I79_016120, Splicing factor U2AF subunit, Cricetulus griseus

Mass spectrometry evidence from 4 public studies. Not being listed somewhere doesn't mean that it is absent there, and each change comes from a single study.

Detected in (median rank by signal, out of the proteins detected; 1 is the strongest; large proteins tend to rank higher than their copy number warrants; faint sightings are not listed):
CHO-K1GS cells | no. 540 of 4700 (1 study)
CHO-K1 cells | no. 1300 of 4400 (3 studies, 980 to 1900)

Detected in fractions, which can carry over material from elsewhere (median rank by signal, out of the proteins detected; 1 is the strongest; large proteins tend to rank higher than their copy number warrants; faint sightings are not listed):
CHO cells, subcellular fractions pooled | no. 1300 of 4600 (1 study)